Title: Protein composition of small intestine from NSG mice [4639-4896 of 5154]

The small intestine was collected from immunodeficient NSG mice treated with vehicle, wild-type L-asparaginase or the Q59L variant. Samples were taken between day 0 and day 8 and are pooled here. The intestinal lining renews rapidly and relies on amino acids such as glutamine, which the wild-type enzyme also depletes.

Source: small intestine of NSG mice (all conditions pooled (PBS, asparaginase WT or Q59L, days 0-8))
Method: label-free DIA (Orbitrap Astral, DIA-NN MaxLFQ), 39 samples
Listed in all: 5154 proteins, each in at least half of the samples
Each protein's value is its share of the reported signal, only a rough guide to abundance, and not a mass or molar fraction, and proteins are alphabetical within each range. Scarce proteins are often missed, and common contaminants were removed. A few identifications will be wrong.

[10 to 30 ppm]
symbol	description
Abcb10	ATP-binding cassette sub-family B member 10, mitochondrial
Abitram	Protein Abitram
Adamdec1	ADAM DEC1
Adissp	Adipose-secreted signaling protein
Alg9	Alpha-1,2-mannosyltransferase ALG9
Arhgap6	Rho GTPase-activating protein 6
Arhgef10l	Rho guanine nucleotide exchange factor 10-like protein
Arl6ip6	ADP-ribosylation factor-like protein 6-interacting protein 6
Arrb2	Beta-arrestin-2
Atg13	Autophagy-related protein 13
Atg9a	Autophagy-related protein 9A
Atp11b	Phospholipid-transporting ATPase IF
Atpaf2	ATP synthase mitochondrial F1 complex assembly factor 2
Banf1	Barrier-to-autointegration factor
Bcat2	Branched-chain-amino-acid aminotransferase, mitochondrial
Bcl9l	B-cell CLL/lymphoma 9-like protein
Bend7	BEN domain-containing protein 7
Blzf1	Golgin-45
Bmal1	Basic helix-loop-helix ARNT-like protein 1
Bnip3l	BCL2/adenovirus E1B 19 kDa protein-interacting protein 3-like
Brap	BRCA1-associated protein
Btbd17	BTB/POZ domain-containing protein 17
Bud13	BUD13 homolog
C8a	Complement component C8 alpha chain
C8b	Complement component C8 beta chain
Camsap1	Calmodulin-regulated spectrin-associated protein 1
Casp9	Caspase-9
Cbr4	3-oxoacyl-[acyl-carrier-protein] reductase
Ccdc117	Coiled-coil domain-containing protein 117
Ccdc97	Coiled-coil domain-containing protein 97
Ccnl1	Cyclin-L1
Cd109	CD109 antigen
Cdc42ep2	Cdc42 effector protein 2
Cdk7	Cyclin-dependent kinase 7
Cdkal1	Threonylcarbamoyladenosine tRNA methylthiotransferase
Cemip2	Cell surface hyaluronidase
Cep250	Centrosome-associated protein CEP250
Cfap36	Cilia- and flagella-associated protein 36
Clock	Circadian locomoter output cycles protein kaput
Cnnm3	Metal transporter CNNM3
Cog7	Conserved oligomeric Golgi complex subunit 7
Cog8	Conserved oligomeric Golgi complex subunit 8
Coq3	Ubiquinone biosynthesis O-methyltransferase, mitochondrial
Cox18	Cytochrome c oxidase assembly protein COX18, mitochondrial
Ctbs	Di-N-acetylchitobiase
Ctu2	Cytoplasmic tRNA 2-thiolation protein 2
Cwc25	Pre-mRNA-splicing factor CWC25 homolog
Cwc27	Spliceosome-associated protein CWC27 homolog
Dchs1	Protocadherin-16
Dck	Deoxycytidine kinase
Ddx55	ATP-dependent RNA helicase DDX55
Dennd3	DENN domain-containing protein 3
Dhrs3	Short-chain dehydrogenase/reductase 3
Dus2	tRNA-dihydrouridine(20) synthase [NAD(P)+]-like
Dvl2	Segment polarity protein dishevelled homolog DVL-2
Eapp	E2F-associated phosphoprotein
Ecd	Protein ecdysoneless homolog
Eepd1	Endonuclease/exonuclease/phosphatase family domain-containing protein 1
Ehf	ETS homologous factor
Eif2b4	Translation initiation factor eIF2B subunit delta
Eif4ebp2	Eukaryotic translation initiation factor 4E-binding protein 2
Elf1	ETS-related transcription factor Elf-1
Elp4	Elongator complex protein 4
Eml3	Echinoderm microtubule-associated protein-like 3
Epdr1	Mammalian ependymin-related protein 1
Evl	Ena/VASP-like protein
Exosc4	Exosome complex component RRP41
Fam83f	Protein FAM83F
Fastkd2	FAST kinase domain-containing protein 2, mitochondrial
Fdx2	Ferredoxin-2, mitochondrial
Fgd1	FYVE, RhoGEF and PH domain-containing protein 1
Fip1l1	Pre-mRNA 3'-end-processing factor FIP1
Fxn	Frataxin, mitochondrial
Galnt5	Polypeptide N-acetylgalactosaminyltransferase 5
Garem1	GRB2-associated and regulator of MAPK protein
Gbp5	Guanylate-binding protein 5
Gna12	Guanine nucleotide-binding protein subunit alpha-12
Gorasp2	Golgi reassembly-stacking protein 2
Gpatch1	G patch domain-containing protein 1
Gpatch2	G patch domain-containing protein 2
Gpx7	Glutathione peroxidase 7
Grb7	Growth factor receptor-bound protein 7
Grk6	G protein-coupled receptor kinase 6
Grp	Gastrin-releasing peptide
Grpel2	GrpE protein homolog 2, mitochondrial
Hacl1	2-hydroxyacyl-CoA lyase 1
Helb	DNA helicase B
Herc2	E3 ubiquitin-protein ligase HERC2
Hsd17b7	3-keto-steroid reductase/17-beta-hydroxysteroid dehydrogenase 7
Ifit1bl2	Interferon induced protein with tetratricopeptide repeats 1B like 2
Ip6k1	Inositol hexakisphosphate kinase 1
Iqsec2	IQ motif and SEC7 domain-containing protein 2
Irag2	Inositol 1,4,5-triphosphate receptor associated 2
Irf8	Interferon regulatory factor 8
Jakmip1	Janus kinase and microtubule-interacting protein 1
Jmjd1c	Probable JmjC domain-containing histone demethylation protein 2C
Kdm2a	Lysine-specific demethylase 2A
Kif1b	Kinesin-like protein KIF1B
Klc3	Kinesin light chain 3
Kmt2b	Histone-lysine N-methyltransferase 2B
Kmt2d	Histone-lysine N-methyltransferase 2D
Lbh	Protein LBH
Lifr	Leukemia inhibitory factor receptor
Lpgat1	Acyl-CoA:lysophosphatidylglycerol acyltransferase 1
Lpxn	Leupaxin
Lrch3	DISP complex protein LRCH3
Lrrc25	Leucine-rich repeat-containing protein 25
Lrrc41	Leucine-rich repeat-containing protein 41
Lrsam1	E3 ubiquitin-protein ligase LRSAM1
Lsg1	Large subunit GTPase 1 homolog
Mapk8ip3	C-Jun-amino-terminal kinase-interacting protein 3
Med1	Mediator of RNA polymerase II transcription subunit 1
Med14	Mediator of RNA polymerase II transcription subunit 14
Med15	Mediator of RNA polymerase II transcription subunit 15
Med22	Mediator of RNA polymerase II transcription subunit 22
Med23	Mediator of RNA polymerase II transcription subunit 23
Med8	Mediator of RNA polymerase II transcription subunit 8
Melk	Maternal embryonic leucine zipper kinase
Mettl27	Methyltransferase like 27
Mfsd10	Major facilitator superfamily domain-containing protein 10
Micall1	MICAL-like protein 1
Mideas	Mitotic deacetylase associated SANT domain protein
Mios	GATOR2 complex protein MIOS
Mkln1	Muskelin
Mmab	Corrinoid adenosyltransferase MMAB
Mnat1	CDK-activating kinase assembly factor MAT1
Mptx2	Pentraxin family member
Mroh1	Maestro heat-like repeat-containing protein family member 1
Mrpl20	Large ribosomal subunit protein bL20m
Mrpl54	Large ribosomal subunit protein mL54
Msi1	RNA-binding protein Musashi homolog 1
Mtss1	Protein MTSS 1
Mvb12a	Multivesicular body subunit 12A
Mycbp2	E3 ubiquitin-protein ligase MYCBP2
Napb	Beta-soluble NSF attachment protein
Nav1	Neuron navigator 1
Nbeal2	Neurobeachin-like protein 2
Nbn	Nibrin
Ncald	Neurocalcin-delta
Ncoa1	Nuclear receptor coactivator 1
Ncoa3	Nuclear receptor coactivator 3
Ncoa6	Nuclear receptor coactivator 6
Ngrn	Neugrin
Nkrf	NF-kappa-B-repressing factor
Nmd3	60S ribosomal export protein NMD3
Nol6	Nucleolar protein 6
Nop9	Nucleolar protein 9
Nsd3	Histone-lysine N-methyltransferase NSD3
Nt5c3b	7-methylguanosine phosphate-specific 5'-nucleotidase
Nucks1	Nuclear ubiquitous casein and cyclin-dependent kinase substrate 1
Nup42	Nucleoporin NUP42
Osbpl3	Oxysterol-binding protein-related protein 3
Osgep	tRNA N6-adenosine threonylcarbamoyltransferase
Pacsin1	Protein kinase C and casein kinase substrate in neurons protein 1
Pag1	Phosphoprotein associated with glycosphingolipid-enriched microdomains 1
Pan2	PAN2-PAN3 deadenylation complex catalytic subunit Pan2
Pank3	Pantothenate kinase 3
Pard3b	Partitioning defective 3 homolog B
Parp10	Protein mono-ADP-ribosyltransferase PARP10
Pde4d	3',5'-cyclic-AMP phosphodiesterase 4D
Pi4kb	Phosphatidylinositol 4-kinase beta
Pigg	Phosphatidylinositol glycan anchor biosynthesis, class G
Pin4	Peptidyl-prolyl cis-trans isomerase NIMA-interacting 4
Pipox	Peroxisomal sarcosine oxidase
Plek2	Pleckstrin-2
Plin2	Perilipin-2
Polr1f	DNA-directed RNA polymerase I subunit RPA43
Polr2h	DNA-directed RNA polymerases I, II, and III subunit RPABC3
Polr3b	DNA-directed RNA polymerase III subunit RPC2
Polr3d	DNA-directed RNA polymerase III subunit RPC4
Ppp1r1a	Protein phosphatase 1 regulatory subunit 1A
Ppp2r1b	Serine/threonine-protein phosphatase 2A 65 kDa regulatory subunit A beta isoform
Prdm10	PR domain zinc finger protein 10
Prdm2	PR domain zinc finger protein 2
Prepl	Prolyl endopeptidase-like
Prkar2b	cAMP-dependent protein kinase type II-beta regulatory subunit
Prkrip1	PRKR-interacting protein 1
Prorsd1	Prolyl-tRNA synthetase associated domain-containing protein 1
Prrc2b	Protein PRRC2B
Ptcd2	Pentatricopeptide repeat-containing protein 2, mitochondrial
Pxdn	Peroxidasin homolog
Q8C5K5	Uncharacterized protein CXorf38 homolog
Qsox2	Sulfhydryl oxidase 2
R3hcc1	R3H and coiled-coil domain-containing protein 1
Rab8b	Ras-related protein Rab-8B
Ralgapa2	Ral GTPase-activating protein subunit alpha-2
Rbm19	Probable RNA-binding protein 19
Rbm28	RNA-binding protein 28
Rbms2	RNA-binding motif, single-stranded-interacting protein 2
Rcbtb2	RCC1 and BTB domain-containing protein 2
Rhog	Rho-related GTP-binding protein RhoG
Riok3	Serine/threonine-protein kinase RIO3
Rmc1	Regulator of MON1-CCZ1 complex
Rpl7l1	Large ribosomal subunit protein uL30-like 1
Rpp38	Ribonuclease P protein subunit p38
Rps23	Small ribosomal subunit protein uS12
Rps6ka5	Ribosomal protein S6 kinase alpha-5
Rreb1	Ras-responsive element-binding protein 1
Rrp1b	Ribosomal RNA processing protein 1 homolog B
Rsf1	Remodeling and spacing factor 1
Rsrc2	Arginine/serine-rich coiled-coil protein 2
Rtn1	Reticulon-1
Rusf1	RUS family member 1
Selenop	Selenoprotein P
Serpina10	Protein Z-dependent protease inhibitor
Sirt5	NAD-dependent protein deacylase sirtuin-5, mitochondrial
Slc12a6	Solute carrier family 12 member 6
Slc2a5	Solute carrier family 2, facilitated glucose transporter member 5
Slc30a6	Zinc transporter 6
Slc5a6	Sodium-dependent multivitamin transporter
Slc9a6	Sodium/hydrogen exchanger 6
Smad2	Mothers against decapentaplegic homolog 2
Smad5	Mothers against decapentaplegic homolog 5
Smg8	Nonsense-mediated mRNA decay factor SMG8
Sp3	Transcription factor Sp3
Srr	Serine racemase
Steep1	STING ER exit protein
Stk11	Serine/threonine-protein kinase STK11
Ston1	Stonin-1
Sumo3	Small ubiquitin-related modifier 3
Suox	Sulfite oxidase, mitochondrial
Tbc1d1	TBC1 domain family member 1
Tbc1d4	TBC1 domain family member 4
Tbl1x	F-box-like/WD repeat-containing protein TBL1X
Tbx3	T-box transcription factor TBX3
Tex2	Testis-expressed protein 2
Tfeb	Transcription factor EB
Tia1	Cytotoxic granule associated RNA binding protein TIA1
Ticam1	TIR domain-containing adapter molecule 1
Tjap1	Tight junction-associated protein 1
Tle4	Transducin-like enhancer protein 4
Tlk1	Serine/threonine-protein kinase tousled-like 1
Tmc5	Transmembrane channel-like protein 5
Tmem87a	Transmembrane protein 87A
Tmem94	Transmembrane protein 94
Tp53bp2	Apoptosis-stimulating of p53 protein 2
Trappc2l	Trafficking protein particle complex subunit 2-like protein
Tsc2	Tuberin
Ttc4	Tetratricopeptide repeat protein 4
Tubgcp6	Gamma-tubulin complex component 6
Uckl1	Uridine-cytidine kinase-like 1
Unc93b1	Protein unc-93 homolog B1
Unk	RING finger protein unkempt homolog
Uqcc6	Ubiquinol-cytochrome c reductase complex assembly factor 6
Utp3	Something about silencing protein 10
Vat1l	Synaptic vesicle membrane protein VAT-1 homolog-like
Vps18	Vacuolar protein sorting-associated protein 18 homolog
Vps37a	Vacuolar protein sorting-associated protein 37A
Vps41	Vacuolar protein sorting-associated protein 41 homolog
Vps53	Vacuolar protein sorting-associated protein 53 homolog
Wbp4	WW domain-binding protein 4
Wdr13	WD repeat-containing protein 13
Wdr81	WD repeat-containing protein 81
Wwc1	Protein KIBRA
Zfp217	Zinc finger protein 217
Zfyve1	Zinc finger FYVE domain-containing protein 1
Znf592	Zinc finger protein 592
Znhit6	Box C/D snoRNA protein 1